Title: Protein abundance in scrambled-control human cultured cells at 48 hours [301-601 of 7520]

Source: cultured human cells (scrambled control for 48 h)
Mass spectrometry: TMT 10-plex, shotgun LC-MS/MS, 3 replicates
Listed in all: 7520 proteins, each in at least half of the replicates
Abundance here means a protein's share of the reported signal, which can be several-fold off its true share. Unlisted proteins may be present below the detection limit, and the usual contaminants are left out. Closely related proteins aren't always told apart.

PSMD3, 26S proteasome non-ATPase regulatory subunit 3; 0.055%
PHB2, Prohibitin-2; 0.055%
LDHC, L-lactate dehydrogenase C chain; 0.055%
PABPC4, Polyadenylate-binding protein 4; 0.055%
AP2B1, AP-2 complex subunit beta; 0.055%
AHCY, Adenosylhomocysteinase; 0.055%
AHNAK2, Protein AHNAK2; 0.055%
HK2, Hexokinase-2; 0.055%
RAB11B, Ras-related protein Rab-11B; 0.054%
ATP5F1B, ATP synthase F(1) complex subunit beta, mitochondrial; 0.054%
PARK7, Parkinson disease protein 7; 0.053%
RPS19, Small ribosomal subunit protein eS19; 0.053%
PSMC2, 26S proteasome regulatory subunit 7; 0.053%
SHMT2, Serine hydroxymethyltransferase, mitochondrial; 0.053%
RNH1, Ribonuclease inhibitor; 0.053%
DDX17, Probable ATP-dependent RNA helicase DDX17; 0.053%
DPYSL2, Dihydropyrimidinase-related protein 2; 0.053%
PRDX6, Peroxiredoxin-6; 0.053%
SUPT16H, FACT complex subunit SPT16; 0.053%
MYO1C, Unconventional myosin-Ic; 0.052%
CAD, Multifunctional protein CAD; 0.052%
HSP90AB4P, Putative heat shock protein HSP 90-beta 4; 0.052%
RPL35A, Large ribosomal subunit protein eL33; 0.052%
TPR, Nucleoprotein TPR; 0.052%
RPS15A, Small ribosomal subunit protein uS8; 0.052%
RPS10, Small ribosomal subunit protein eS10; 0.052%
PGD, 6-phosphogluconate dehydrogenase, decarboxylating; 0.052%
RPL19, Large ribosomal subunit protein eL19; 0.051%
PGAM1, Phosphoglycerate mutase 1; 0.051%
PC, Pyruvate carboxylase, mitochondrial; 0.051%
ARCN1, Coatomer subunit delta; 0.051%
DDB1, DNA damage-binding protein 1; 0.051%
LGALS3, Galectin-3; 0.051%
RAB35, Ras-related protein Rab-35; 0.051%
EHD1, EH domain-containing protein 1; 0.051%
DDX46, Probable ATP-dependent RNA helicase DDX46; 0.051%
PLIN3, Perilipin-3; 0.051%
VAPA, Vesicle-associated membrane protein-associated protein A; 0.051%
FUBP1, Far upstream element-binding protein 1; 0.05%
S100A4, Protein S100-A4; 0.05%
RPS11, Small ribosomal subunit protein uS17; 0.05%
LMNB1, Lamin-B1; 0.05%
RPL13, Large ribosomal subunit protein eL13; 0.05%
ILF2, Interleukin enhancer-binding factor 2; 0.05%
RPSA, Small ribosomal subunit protein uS2; 0.05%
HMGN2, Non-histone chromosomal protein HMG-17; 0.049%
RPN1, Dolichyl-diphosphooligosaccharide--protein glycosyltransferase subunit 1; 0.049%
TOP2A, DNA topoisomerase 2-alpha; 0.049%
PSMA1, Proteasome subunit alpha type-1; 0.049%
NOLC1, Nucleolar and coiled-body phosphoprotein 1; 0.049%
MYH11, Myosin-11; 0.049%
VARS1, Valine--tRNA ligase; 0.048%
MACROH2A1, Core histone macro-H2A.1; 0.048%
IPO5, Importin-5; 0.048%
CDK1, Cyclin-dependent kinase 1; 0.048%
NUDC, Nuclear migration protein nudC; 0.048%
XRCC5, X-ray repair cross-complementing protein 5; 0.048%
RPL7A, Large ribosomal subunit protein eL8; 0.048%
CAPG, Macrophage-capping protein; 0.048%
CTTN, Src substrate cortactin; 0.048%
ARHGDIA, Rho GDP-dissociation inhibitor 1; 0.047%
RPL11, Large ribosomal subunit protein uL5; 0.047%
LTA4H, Leukotriene A-4 hydrolase; 0.047%
TLN2, Talin-2; 0.047%
DNM2, Dynamin-2; 0.047%
RPS16, Small ribosomal subunit protein uS9; 0.047%
STMN1, Stathmin; 0.047%
ABCE1, ATP-binding cassette sub-family E member 1; 0.047%
QARS1, Glutamine--tRNA ligase; 0.047%
RPS7, Small ribosomal subunit protein eS7; 0.047%
CAPZB, F-actin-capping protein subunit beta; 0.047%
CNN3, Calponin-3; 0.047%
COPB2, Coatomer subunit beta'; 0.047%
RANBP2, E3 SUMO-protein ligase RanBP2; 0.047%
PSMD1, 26S proteasome non-ATPase regulatory subunit 1; 0.046%
ATP1A2, Sodium/potassium-transporting ATPase subunit alpha-2; 0.046%
PCBP2, Poly(rC)-binding protein 2; 0.046%
RBMXL1, RNA binding motif protein, X-linked-like-1; 0.046%
PPA1, Inorganic pyrophosphatase; 0.046%
TUFM, Elongation factor Tu, mitochondrial; 0.046%
HUWE1, E3 ubiquitin-protein ligase HUWE1; 0.046%
PSMA7, Proteasome subunit alpha type-7; 0.045%
RAB14, Ras-related protein Rab-14; 0.045%
SERPINH1, Serpin H1; 0.045%
RAB7A, Ras-related protein Rab-7a; 0.045%
HARS1, Histidine--tRNA ligase, cytoplasmic; 0.045%
HNRNPAB, Heterogeneous nuclear ribonucleoprotein A/B; 0.045%
BZW1, eIF5-mimic protein 2; 0.045%
RPL28, Large ribosomal subunit protein eL28; 0.045%
MKI67, Proliferation marker protein Ki-67; 0.045%
PSMC5, 26S proteasome regulatory subunit 8; 0.044%
ETFA, Electron transfer flavoprotein subunit alpha, mitochondrial; 0.044%
PRMT1, Protein arginine N-methyltransferase 1; 0.044%
NIBAN2, Protein Niban 2; 0.044%
ATIC, Bifunctional purine biosynthesis protein ATIC; 0.044%
PSMC6, 26S proteasome regulatory subunit 10B; 0.044%
RPL26, Large ribosomal subunit protein uL24; 0.044%
DDX1, ATP-dependent RNA helicase DDX1; 0.044%
DDX39B, Spliceosome RNA helicase DDX39B; 0.044%
ARPC2, Actin-related protein 2/3 complex subunit 2; 0.044%
GSS, Glutathione synthetase; 0.043%
GART, Trifunctional purine biosynthetic protein adenosine-3; 0.043%
PFKL, ATP-dependent 6-phosphofructokinase, liver type; 0.043%
MYL6, Myosin light polypeptide 6; 0.043%
DARS1, Aspartate--tRNA ligase, cytoplasmic; 0.043%
EIF4G2, Eukaryotic translation initiation factor 4 gamma 2; 0.043%
HSPA4L, Heat shock 70 kDa protein 4L; 0.043%
G6PD, Glucose-6-phosphate 1-dehydrogenase; 0.043%
FUS, RNA-binding protein FUS; 0.043%
SP100, Nuclear autoantigen Sp-100; 0.043%
ACTN3, Alpha-actinin-3; 0.043%
TRIM28, Transcription intermediary factor 1-beta; 0.043%
CACYBP, Calcyclin-binding protein; 0.043%
KARS1, Lysine--tRNA ligase; 0.043%
EIF5B, Eukaryotic translation initiation factor 5B; 0.043%
PRDX4, Peroxiredoxin-4; 0.042%
PDIA4, Protein disulfide-isomerase A4; 0.042%
RPS25, Small ribosomal subunit protein eS25; 0.042%
EIF2S1, Eukaryotic translation initiation factor 2 subunit 1; 0.042%
RAB6A, Ras-related protein Rab-6A; 0.042%
ANLN, Anillin; 0.042%
PCNA, Proliferating cell nuclear antigen; 0.042%
FH, Fumarate hydratase, mitochondrial; 0.042%
GSPT1, Eukaryotic peptide chain release factor GTP-binding subunit ERF3A; 0.041%
VDAC2, Non-selective voltage-gated ion channel VDAC2; 0.041%
ATP1A3, Sodium/potassium-transporting ATPase subunit alpha-3; 0.041%
CORO1B, Coronin-1B; 0.041%
CSDE1, Cold shock domain-containing protein E1; 0.041%
CALM1, Calmodulin-1; 0.041%
PSMD13, 26S proteasome non-ATPase regulatory subunit 13; 0.041%
CALU, Calumenin; 0.041%
HNRNPR, Heterogeneous nuclear ribonucleoprotein R; 0.041%
AP1B1, AP-1 complex subunit beta-1; 0.041%
EIF4B, Eukaryotic translation initiation factor 4B; 0.041%
IGF2R, Cation-independent mannose-6-phosphate receptor; 0.041%
HADHA, Trifunctional enzyme subunit alpha, mitochondrial; 0.041%
PSMA3, Proteasome subunit alpha type-3; 0.041%
DDX39A, ATP-dependent RNA helicase DDX39A; 0.04%
LMNB2, Lamin-B2; 0.04%
THRAP3, Thyroid hormone receptor-associated protein 3; 0.04%
ACTR3, Actin-related protein 3; 0.04%
EIF3L, Eukaryotic translation initiation factor 3 subunit L; 0.04%
SRSF3, Serine/arginine-rich splicing factor 3; 0.04%
ITGA2, Integrin alpha-2; 0.04%
NARS1, Asparagine--tRNA ligase, cytoplasmic; 0.04%
RPL24, Large ribosomal subunit protein eL24; 0.04%
OLA1, Obg-like ATPase 1; 0.039%
ANP32B, Acidic leucine-rich nuclear phosphoprotein 32 family member B; 0.039%
LIMA1, LIM domain and actin-binding protein 1; 0.039%
SERBP1, SERPINE1 mRNA-binding protein 1; 0.039%
AHSA1, Activator of 90 kDa heat shock protein ATPase homolog 1; 0.039%
PCBP1, Poly(rC)-binding protein 1; 0.039%
RPL12, Large ribosomal subunit protein uL11; 0.039%
ATAD3A, ATPase family AAA domain-containing protein 3A; 0.039%
HMGB2, High mobility group protein B2; 0.039%
DEK, Protein DEK; 0.039%
ERP29, Endoplasmic reticulum resident protein 29; 0.039%
RAB15, Ras-related protein Rab-15; 0.039%
CDC42, Cell division control protein 42 homolog; 0.039%
SSRP1, FACT complex subunit SSRP1; 0.039%
HP1BP3, Heterochromatin protein 1-binding protein 3; 0.039%
PSMC3, 26S proteasome regulatory subunit 6A; 0.039%
RPL13A, Large ribosomal subunit protein uL13; 0.039%
SRSF6, Serine/arginine-rich splicing factor 6; 0.039%
UBA6, Ubiquitin-like modifier-activating enzyme 6; 0.038%
COTL1, Coactosin-like protein; 0.038%
SLC25A24, Mitochondrial adenyl nucleotide antiporter SLC25A24; 0.038%
ATL3, Atlastin-3; 0.038%
CAPRIN1, Caprin-1; 0.038%
LAP3, Cytosol aminopeptidase; 0.038%
CS, Citrate synthase, mitochondrial; 0.038%
PRDX3, Thioredoxin-dependent peroxide reductase, mitochondrial; 0.037%
PDIA6, Protein disulfide-isomerase A6; 0.037%
PSMC4, 26S proteasome regulatory subunit 6B; 0.037%
ALDH9A1, 4-trimethylaminobutyraldehyde dehydrogenase; 0.037%
TPT1, Translationally-controlled tumor protein; 0.037%
PRKAR1A, cAMP-dependent protein kinase type I-alpha regulatory subunit; 0.037%
MMP14, Matrix metalloproteinase-14; 0.037%
RPL26L1, Ribosomal protein uL24-like; 0.037%
LASP1, LIM and SH3 domain protein 1; 0.037%
PABPC3, Polyadenylate-binding protein 3; 0.037%
TXNDC5, Thioredoxin domain-containing protein 5; 0.036%
PTGES3, Prostaglandin E synthase 3; 0.036%
USP14, Ubiquitin carboxyl-terminal hydrolase 14; 0.036%
NUCKS1, Nuclear ubiquitous casein and cyclin-dependent kinase substrate 1; 0.036%
EIF3I, Eukaryotic translation initiation factor 3 subunit I; 0.036%
HSPB1, Heat shock protein beta-1; 0.035%
TAF15, TATA-binding protein-associated factor 2N; 0.035%
MARS1, Methionine--tRNA ligase, cytoplasmic; 0.035%
MYH14, Myosin-14; 0.035%
PEBP1, Phosphatidylethanolamine-binding protein 1; 0.035%
AKR1B1, Aldo-keto reductase family 1 member B1; 0.035%
EFTUD2, 116 kDa U5 small nuclear ribonucleoprotein component; 0.035%
UBE2N, Ubiquitin-conjugating enzyme E2 N; 0.035%
AP2A1, AP-2 complex subunit alpha-1; 0.035%
HNRNPH1, Heterogeneous nuclear ribonucleoprotein H; 0.035%
NAA15, N-alpha-acetyltransferase 15, NatA auxiliary subunit; 0.035%
DLD, Dihydrolipoyl dehydrogenase, mitochondrial; 0.034%
RTN4, Reticulon-4; 0.034%
TOMM70, Mitochondrial import receptor subunit TOM70; 0.034%
MYL12B, Myosin regulatory light chain 12B; 0.034%
RPL37, Large ribosomal subunit protein eL37; 0.034%
ADH5, Alcohol dehydrogenase class-3; 0.034%
VDAC3, Non-selective voltage-gated ion channel VDAC3; 0.034%
FSCN1, Fascin; 0.034%
C1QBP, Complement component 1 Q subcomponent-binding protein, mitochondrial; 0.034%
RTCB, RNA-splicing ligase RtcB homolog; 0.034%
COPG1, Coatomer subunit gamma-1; 0.034%
RPS12, Small ribosomal subunit protein eS12; 0.033%
GNB1, Guanine nucleotide-binding protein G(I)/G(S)/G(T) subunit beta-1; 0.033%
CAVIN1, Caveolae-associated protein 1; 0.033%
CNDP2, Cytosolic non-specific dipeptidase; 0.033%
PGM1, Phosphoglucomutase-1; 0.033%
RAC1, Ras-related C3 botulinum toxin substrate 1; 0.033%
CPNE3, Copine-3; 0.033%
GSN, Gelsolin; 0.033%
MVP, Major vault protein; 0.033%
ATAD3B, ATPase family AAA domain-containing protein 3B; 0.033%
PSMD11, 26S proteasome non-ATPase regulatory subunit 11; 0.032%
RPL18A, Large ribosomal subunit protein eL20; 0.032%
SERPINB1, Leukocyte elastase inhibitor; 0.032%
RCN1, Reticulocalbin-1; 0.032%
EIF4H, Eukaryotic translation initiation factor 4H; 0.032%
TCOF1, Treacle protein; 0.032%
NSFL1C, NSFL1 cofactor p47; 0.032%
SMC2, Structural maintenance of chromosomes protein 2; 0.032%
UQCRC1, Cytochrome b-c1 complex subunit 1, mitochondrial; 0.032%
IFI16, Gamma-interferon-inducible protein 16; 0.032%
ARPC1B, Actin-related protein 2/3 complex subunit 1B; 0.031%
SUB1, Activated RNA polymerase II transcriptional coactivator p15; 0.031%
CUL4B, Cullin-4B; 0.031%
PSMA4, Proteasome subunit alpha type-4; 0.031%
RPL32, Large ribosomal subunit protein eL32; 0.031%
RPL14, Large ribosomal subunit protein eL14; 0.031%
CAPN1, Calpain-1 catalytic subunit; 0.031%
RPS6, Small ribosomal subunit protein eS6; 0.031%
RPL27, Large ribosomal subunit protein eL27; 0.031%
TJP2, Tight junction protein 2; 0.031%
ACO1, Cytoplasmic aconitate hydratase; 0.031%
RUVBL1, RuvB-like 1; 0.031%
ETF1, Eukaryotic peptide chain release factor subunit 1; 0.031%
NUMA1, Nuclear mitotic apparatus protein 1; 0.031%
DNAJA1, DnaJ homolog subfamily A member 1; 0.031%
ACAT1, Acetyl-CoA acetyltransferase, mitochondrial; 0.031%
PSMB2, Proteasome subunit beta type-2; 0.03%
SUGT1, Protein SGT1 homolog; 0.03%
PHB1, Prohibitin 1; 0.03%
ENO3, Beta-enolase; 0.03%
GDI1, Rab GDP dissociation inhibitor alpha; 0.03%
PSMB1, Proteasome subunit beta type-1; 0.03%
PTPN1, Tyrosine-protein phosphatase non-receptor type 1; 0.03%
ATP5IF1, ATPase inhibitor, mitochondrial; 0.03%
MYL9, Myosin regulatory light polypeptide 9; 0.03%
HNRNPDL, Heterogeneous nuclear ribonucleoprotein D-like; 0.03%
UBR4, E3 ubiquitin-protein ligase UBR4; 0.03%
XPO1, Exportin-1; 0.03%
MT2A, Metallothionein-2; 0.03%
PXN, Paxillin; 0.03%
MAP2K2, Dual specificity mitogen-activated protein kinase kinase 2; 0.03%
G3BP1, Ras GTPase-activating protein-binding protein 1; 0.03%
KHDRBS1, KH domain-containing, RNA-binding, signal transduction-associated protein 1; 0.03%
ATP1A4, Sodium/potassium-transporting ATPase subunit alpha-4; 0.03%
LUC7L2, Putative RNA-binding protein Luc7-like 2; 0.03%
RPL31, Large ribosomal subunit protein eL31; 0.03%
HSD17B4, Peroxisomal multifunctional enzyme type 2; 0.029%
PKLR, Pyruvate kinase PKLR; 0.029%
EPPK1, Epiplakin; 0.029%
TNPO1, Transportin-1; 0.029%
ECHS1, Enoyl-CoA hydratase, mitochondrial; 0.029%
ATP2B1, Plasma membrane calcium-transporting ATPase 1; 0.029%
KLC1, Kinesin light chain 1; 0.029%
PSMA5, Proteasome subunit alpha type-5; 0.029%
EIF3E, Eukaryotic translation initiation factor 3 subunit E; 0.029%
EIF2S3, Eukaryotic translation initiation factor 2 subunit 3; 0.029%
MT1X, Metallothionein-1X; 0.029%
NNT, NAD(P) transhydrogenase, mitochondrial; 0.029%
RPA1, Replication protein A 70 kDa DNA-binding subunit; 0.029%
PPP2CA, Serine/threonine-protein phosphatase 2A catalytic subunit alpha isoform; 0.029%
MAPRE1, Microtubule-associated protein RP/EB family member 1; 0.029%
HINT1, Adenosine 5'-monophosphoramidase HINT1; 0.029%
RAC3, Ras-related C3 botulinum toxin substrate 3; 0.029%
UGP2, UTP--glucose-1-phosphate uridylyltransferase; 0.029%
CD151, CD151 antigen; 0.029%
VAPB, Vesicle-associated membrane protein-associated protein B/C; 0.029%
DCTN1, Dynactin subunit 1; 0.029%
RPL10, Large ribosomal subunit protein uL16; 0.029%
EPHA2, Ephrin type-A receptor 2; 0.029%
UBE2V1, Ubiquitin-conjugating enzyme E2 variant 1; 0.028%
RPL38, Large ribosomal subunit protein eL38; 0.028%
MAT2A, S-adenosylmethionine synthase isoform type-2; 0.028%
HNRNPUL2, Heterogeneous nuclear ribonucleoprotein U-like protein 2; 0.028%
GLUD1, Glutamate dehydrogenase 1, mitochondrial; 0.028%
DIAPH1, Protein diaphanous homolog 1; 0.028%
LMO7, LIM domain only protein 7; 0.028%
RHOA, Transforming protein RhoA; 0.028%
ECPAS, Proteasome adapter and scaffold protein ECM29; 0.028%
SLC3A2, Amino acid transporter heavy chain SLC3A2; 0.028%
UPF1, Regulator of nonsense transcripts 1; 0.028%
RAB13, Ras-related protein Rab-13; 0.028%
IPO7, Importin-7; 0.028%
PYGM, Glycogen phosphorylase, muscle form; 0.028%